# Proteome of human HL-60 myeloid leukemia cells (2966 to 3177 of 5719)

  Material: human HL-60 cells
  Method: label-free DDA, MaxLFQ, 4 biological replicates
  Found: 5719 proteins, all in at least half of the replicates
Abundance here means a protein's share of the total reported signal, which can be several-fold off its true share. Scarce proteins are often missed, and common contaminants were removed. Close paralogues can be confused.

NEDD8 ubiquitin like modifier (NEDD8): 31 ppm; High mobility group nucleosome-binding domain-containing protein 4 (HMGN4): 31 ppm; NADH dehydrogenase [ubiquinone] 1 beta subcomplex subunit 8, mitochondrial (NDUFB8): 31 ppm; Heparan sulfate 2-O-sulfotransferase 1 (HS2ST1): 31 ppm; Serine/threonine-protein phosphatase 6 regulatory ankyrin repeat subunit A (ANKRD28): 31 ppm; BRISC and BRCA1-A complex member 1 (BABAM1): 31 ppm; Histone-lysine N-methyltransferase EHMT1 (EHMT1): 31 ppm; ADP-ribosylation factor GTPase-activating protein 1 (ARFGAP1): 31 ppm; ATP-dependent RNA helicase DDX55 (DDX55): 31 ppm; Heme-binding protein 1 (HEBP1): 31 ppm; NADH dehydrogenase [ubiquinone] 1 alpha subcomplex subunit 3 (NDUFA3): 31 ppm; DNA dC->dU-editing enzyme APOBEC-3C (APOBEC3C): 31 ppm; Lysosomal dipeptide transporter MFSD1 (MFSD1): 31 ppm; SWI/SNF-related matrix-associated actin-dependent regulator of chromatin subfamily A containing DEAD/H box 1 (SMARCAD1): 31 ppm; Zinc-regulated GTPase metalloprotein activator 1B (ZNG1B): 31 ppm; Arf-GAP with Rho-GAP domain, ANK repeat and PH domain-containing protein 1 (ARAP1): 31 ppm; Huntingtin (HTT): 31 ppm; Protein PBDC1 (PBDC1): 31 ppm; Protein MON2 homolog (MON2): 31 ppm; NPC intracellular cholesterol transporter 1 (NPC1): 31 ppm; ADP-ribosylhydrolase ARH3 (ADPRS): 31 ppm; Gasdermin-D (GSDMD): 31 ppm.
Peptidyl-prolyl cis-trans isomerase NIMA-interacting 4 (PIN4): 31 ppm; Uracil-DNA glycosylase (UNG): 31 ppm; Condensin-2 complex subunit G2 (NCAPG2): 31 ppm; Homeobox protein cut-like 1 (CUX1): 31 ppm; Charged multivesicular body protein 1a (CHMP1A): 31 ppm; Cap-specific mRNA (nucleoside-2'-O-)-methyltransferase 1 (CMTR1): 31 ppm; Serine/threonine-protein phosphatase 4 catalytic subunit (PPP4C): 31 ppm; Phosphatidylinositol-binding clathrin assembly protein (PICALM): 31 ppm; Arfaptin-1 (ARFIP1): 31 ppm; Glycerol kinase (GK/GK3): 31 ppm; Cytokine receptor-like factor 3 (CRLF3): 30 ppm; Protein-lysine N-trimethyltransferase SMYD5 (SMYD5): 30 ppm; Ribosome-releasing factor 2, mitochondrial (GFM2): 30 ppm; Transforming acidic coiled-coil-containing protein 3 (TACC3): 30 ppm; GPI-anchor transamidase component PIGU (PIGU): 30 ppm; Phosphatidylinositol 4,5-bisphosphate 3-kinase catalytic subunit gamma isoform (PIK3CG): 30 ppm; Protein IWS1 homolog (IWS1): 30 ppm; Inositol 1,4,5-triphosphate receptor associated 2 (IRAG2): 30 ppm; Vacuolar protein sorting-associated protein 16 homolog (VPS16): 30 ppm; Ubiquitin carboxyl-terminal hydrolase 4 (USP4): 30 ppm; RNA-binding protein 6 (RBM6): 30 ppm; U3 small nucleolar ribonucleoprotein protein IMP3 (IMP3): 30 ppm.
Protein PRRC1 (PRRC1): 30 ppm; YLP motif-containing protein 1 (YLPM1): 30 ppm; Protein TFG (TFG): 30 ppm; E3 ubiquitin-protein ligase ARIH1 (ARIH1): 30 ppm; sn-1-specific diacylglycerol lipase ABHD11 (ABHD11): 30 ppm; TRAF3-interacting JNK-activating modulator (TRAF3IP3): 30 ppm; Vacuolar protein sorting-associated protein 51 homolog (VPS51): 30 ppm; Cytochrome c oxidase subunit 7B, mitochondrial (COX7B): 30 ppm; Anion exchange protein 2 (SLC4A2): 30 ppm; Methylmalonate-semialdehyde/malonate-semialdehyde dehydrogenase [acylating], mitochondrial (ALDH6A1): 30 ppm; Choline/ethanolaminephosphotransferase 1 (CEPT1): 30 ppm; Tetranectin (CLEC3B): 30 ppm; N-acylneuraminate cytidylyltransferase (CMAS): 30 ppm; Cytochrome c oxidase copper chaperone (COX17): 30 ppm; Pre-mRNA-splicing regulator WTAP (WTAP): 30 ppm; Transmembrane protein 126A (TMEM126A): 30 ppm; Band 4.1-like protein 3 (EPB41L3): 30 ppm; Spermatogenesis-defective protein 39 homolog (VIPAS39): 30 ppm; GMP reductase 2 (GMPR2): 30 ppm; FAD synthase (FLAD1): 30 ppm; Ubiquitin thioesterase otulin (OTULIN): 30 ppm; PAX3- and PAX7-binding protein 1 (PAXBP1): 30 ppm.
Exocyst complex component 8 (EXOC8): 30 ppm; Small ribosomal subunit protein uS12m (MRPS12): 30 ppm; Transformer-2 protein homolog alpha (TRA2A): 30 ppm; Methionine synthase (MTR): 30 ppm; Programmed cell death protein 2-like (PDCD2L): 30 ppm; Zinc finger MYM-type protein 4 (ZMYM4): 30 ppm; Structural maintenance of chromosomes protein 6 (SMC6): 30 ppm; Transcription factor IIIA (GTF3A): 30 ppm; Mitochondrial intermembrane space import and assembly protein 40 (CHCHD4): 30 ppm; Alpha-ketoglutarate-dependent dioxygenase FTO (FTO): 29 ppm; Chromatin assembly factor 1 subunit B (CHAF1B): 29 ppm; UPF0449 protein C19orf25 (C19orf25): 29 ppm; Serine/threonine-protein kinase PRP4 homolog (PRP4K): 29 ppm; Queuine tRNA-ribosyltransferase accessory subunit 2 (QTRT2): 29 ppm; Cytochrome c oxidase assembly factor 3 homolog, mitochondrial (COA3): 29 ppm; Peptidyl-prolyl cis-trans isomerase-like 3 (PPIL3): 29 ppm; ER membrane protein complex subunit 3 (EMC3): 29 ppm; Translation initiation factor IF-3, mitochondrial (MTIF3): 29 ppm; Nuclear receptor corepressor 1 (NCOR1): 29 ppm; Phosphorylase b kinase regulatory subunit alpha, liver isoform (PHKA2): 29 ppm; Anoctamin-6 (ANO6): 29 ppm; Thioredoxin-related transmembrane protein 4 (TMX4): 29 ppm.
Pyruvate dehydrogenase phosphatase regulatory subunit, mitochondrial (PDPR): 29 ppm; Translation initiation factor IF-2, mitochondrial (MTIF2): 29 ppm; Bridging integrator 2 (BIN2): 29 ppm; Serine palmitoyltransferase 2 (SPTLC2): 29 ppm; Protein Hikeshi (HIKESHI): 29 ppm; Carbohydrate deacetylase (YDJC): 29 ppm; Conserved oligomeric Golgi complex subunit 6 (COG6): 29 ppm; Malonate--CoA ligase ACSF3, mitochondrial (ACSF3): 29 ppm; Ras-related GTP-binding protein C (RRAGC): 29 ppm; Histone-lysine N-methyltransferase EZH2 (EZH2): 29 ppm; Tetratricopeptide repeat protein 4 (TTC4): 29 ppm; A-kinase anchor protein 9 (AKAP9): 29 ppm; Charged multivesicular body protein 1b (CHMP1B): 29 ppm; Rabankyrin-5 (ANKFY1): 29 ppm; Target of EGR1 protein 1 (TOE1): 29 ppm; Myc-associated zinc finger protein (MAZ): 29 ppm; Exosome complex component RRP43 (EXOSC8): 29 ppm; Interleukin-1 receptor-associated kinase 4 (IRAK4): 29 ppm; Dachshund homolog 1 (DACH1): 29 ppm; AP-3 complex subunit sigma-1 (AP3S1): 29 ppm; 2-oxoisovalerate dehydrogenase subunit beta, mitochondrial (BCKDHB): 29 ppm; Vacuolar protein sorting-associated protein 18 homolog (VPS18): 29 ppm.
Carbonic anhydrase-related protein (CA8): 29 ppm; Ribulose-phosphate 3-epimerase (RPE): 29 ppm; Histone-lysine N-methyltransferase NSD2 (NSD2): 29 ppm; Armadillo repeat-containing protein 1 (ARMC1): 29 ppm; Caspase-3 (CASP3): 29 ppm; WAS/WASL-interacting protein family member 1 (WIPF1): 29 ppm; Kelch repeat and BTB domain-containing protein 11 (KBTBD11): 29 ppm; Regulation of nuclear pre-mRNA domain-containing protein 2 (RPRD2): 29 ppm; Spliceosome-associated protein CWC15 homolog (CWC15): 29 ppm; Vacuolar fusion protein CCZ1 homolog (CCZ1/CCZ1B): 29 ppm; Echinoderm microtubule-associated protein-like 2 (EML2): 29 ppm; STAM-binding protein (STAMBP): 29 ppm; tRNA (adenine(58)-N(1))-methyltransferase, mitochondrial (TRMT61B): 29 ppm; Dihydropyrimidine dehydrogenase [NADP(+)] (DPYD): 29 ppm; Sarcolemmal membrane-associated protein (SLMAP): 29 ppm; Zinc finger CCCH-type antiviral protein 1-like (ZC3HAV1L): 29 ppm; Coronin-1B (CORO1B): 29 ppm; Exosome complex component RRP4 (EXOSC2): 29 ppm; Protein unc-93 homolog B1 (UNC93B1): 29 ppm; Box C/D snoRNA protein 1 (ZNHIT6): 28 ppm; Pumilio homolog 2 (PUM2): 28 ppm; NmrA-like family domain-containing protein 1 (NMRAL1): 28 ppm.
E1A-binding protein p400 (EP400): 28 ppm; Large ribosomal subunit protein mL54 (MRPL54): 28 ppm; COMM domain-containing protein 8 (COMMD8): 28 ppm; Ubiquitin-conjugating enzyme E2 S (UBE2S): 28 ppm; Pyruvate carboxylase, mitochondrial (PC): 28 ppm; Peroxisomal 2,4-dienoyl-CoA reductase [(3E)-enoyl-CoA-producing] (DECR2): 28 ppm; Histone PARylation factor 1 (HPF1): 28 ppm; Vesicle transport protein SEC20 (BNIP1): 28 ppm; Ubiquitin-associated protein 2 (UBAP2): 28 ppm; DNA-directed RNA polymerase II subunit RPB11-a (POLR2J/POLR2J2/POLR2J3): 28 ppm; DNA-binding protein REPIN1 (REPIN1): 28 ppm; Exportin-6 (XPO6): 28 ppm; CCR4-NOT transcription complex subunit 11 (CNOT11): 28 ppm; Origin recognition complex subunit 5 (ORC5): 28 ppm; Tyrosine-protein phosphatase non-receptor type 23 (PTPN23): 28 ppm; RAF proto-oncogene serine/threonine-protein kinase (RAF1): 28 ppm; Proteasome inhibitor PI31 subunit (PSMF1): 28 ppm; Endoplasmic reticulum-Golgi intermediate compartment protein 2 (ERGIC2): 28 ppm; Leucine-rich repeat and WD repeat-containing protein 1 (LRWD1): 28 ppm; Retinol dehydrogenase 13 (RDH13): 28 ppm; Vacuolar protein sorting-associated protein 33B (VPS33B): 28 ppm; A-kinase anchor protein 8-like (AKAP8L): 28 ppm.
Deoxyribonuclease TATDN1 (TATDN1): 28 ppm; Serine/threonine-protein kinase tousled-like 2 (TLK2): 28 ppm; 3-oxoacyl-[acyl-carrier-protein] synthase, mitochondrial (OXSM): 28 ppm; Transcriptional regulator QRICH1 (QRICH1): 28 ppm; Ubiquitin-conjugating enzyme E2 G2 (UBE2G2): 28 ppm; Cytosolic 5'-nucleotidase 3A (NT5C3A): 28 ppm; GDH/6PGL endoplasmic bifunctional protein (H6PD): 28 ppm; Bromodomain-containing protein 2 (BRD2): 28 ppm; Dolichyl pyrophosphate Glc1Man9GlcNAc2 alpha-1,3-glucosyltransferase (ALG8): 28 ppm; 4'-phosphopantetheine phosphatase (PANK4): 28 ppm; Vacuolar protein sorting-associated protein 33A (VPS33A): 28 ppm; Xylosyltransferase 1 (XYLT1): 28 ppm; Calcineurin B homologous protein 3 (TESC): 28 ppm; NF-X1-type zinc finger protein NFXL1 (NFXL1): 28 ppm; TraB domain-containing protein (TRABD): 28 ppm; Eukaryotic translation initiation factor 2D (EIF2D): 28 ppm; EARP and GARP complex-interacting protein 1 (EIPR1): 28 ppm; Zinc transporter ZIP11 (SLC39A11): 28 ppm; CMP-N-acetylneuraminate-beta-galactosamide-alpha-2,3-sialyltransferase 4 (ST3GAL4): 28 ppm; La-related protein 4 (LARP4): 28 ppm; Serine/threonine-protein phosphatase 1 regulatory subunit 10 (PPP1R10): 28 ppm; Optic atrophy 3 protein (OPA3): 28 ppm.
Active breakpoint cluster region-related protein (ABR): 28 ppm; Histone acetyltransferase KAT7 (KAT7): 28 ppm; Protein FAM98A (FAM98A): 28 ppm; Remodeling and spacing factor 1 (RSF1): 28 ppm; Integrator complex subunit 9 (INTS9): 28 ppm; Zinc finger CCCH domain-containing protein 18 (ZC3H18): 28 ppm; Coiled-coil domain-containing protein 50 (CCDC50): 28 ppm; Signal transducer and activator of transcription 6 (STAT6): 28 ppm; Phosphoacetylglucosamine mutase (PGM3): 27 ppm; LanC-like protein 2 (LANCL2): 27 ppm; U3 small nucleolar RNA-associated protein 25 homolog (UTP25): 27 ppm; Cytosolic iron-sulfur assembly component 2A (CIAO2A): 27 ppm; Serine/threonine-protein kinase PLK1 (PLK1): 27 ppm; Probable ATP-dependent RNA helicase DDX49 (DDX49): 27 ppm; Zinc finger CCCH domain-containing protein 13 (ZC3H13): 27 ppm; Dedicator of cytokinesis protein 7 (DOCK7): 27 ppm; Cell division cycle protein 23 homolog (CDC23): 27 ppm; Coiled-coil domain-containing protein 43 (CCDC43): 27 ppm; All-trans-retinol 13,14-reductase (RETSAT): 27 ppm; FAD-dependent oxidoreductase domain-containing protein 1 (FOXRED1): 27 ppm; Surfeit locus protein 6 (SURF6): 27 ppm; Activator of basal transcription 1 (ABT1): 27 ppm.
Regulator of nonsense transcripts 2 (UPF2): 27 ppm; ATP-dependent RNA helicase DHX33 (DHX33): 27 ppm; Protein SAAL1 (SAAL1): 27 ppm; Protein O-GlcNAcase (OGA): 27 ppm; SNARE-associated protein Snapin (SNAPIN): 27 ppm; Pre-mRNA cleavage complex 2 protein Pcf11 (PCF11): 27 ppm; Ubiquitin-conjugating enzyme E2 T (UBE2T): 27 ppm; Transmembrane protein 87A (TMEM87A): 27 ppm; RNA polymerase-associated protein RTF1 homolog (RTF1): 27 ppm; Cyclic GMP-AMP synthase (CGAS): 27 ppm; Raftlin (RFTN1): 27 ppm; Selenoprotein F (SELENOF): 27 ppm; Leucine-rich repeat protein SHOC-2 (SHOC2): 27 ppm; Periphilin-1 (PPHLN1): 27 ppm.